## patB – Cystathionine beta-lyase PatB in Bacillus subtilis [Q08432]

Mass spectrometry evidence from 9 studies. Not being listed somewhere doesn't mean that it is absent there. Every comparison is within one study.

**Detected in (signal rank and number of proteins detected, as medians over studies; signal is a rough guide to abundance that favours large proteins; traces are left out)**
pellicle biofilm: no. 690 of 2500 (1 study)
cultured cells: no. 660 of 1700 (6 studies, 450 to 880)
spores and germinating cells: no. 670 of 1500 (1 study)
spores: no. 800 of 1300 (1 study)

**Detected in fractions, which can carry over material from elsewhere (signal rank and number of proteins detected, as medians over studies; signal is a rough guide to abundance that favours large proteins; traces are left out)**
cultured cells, soluble fraction: no. 380 of 1700 (1 study)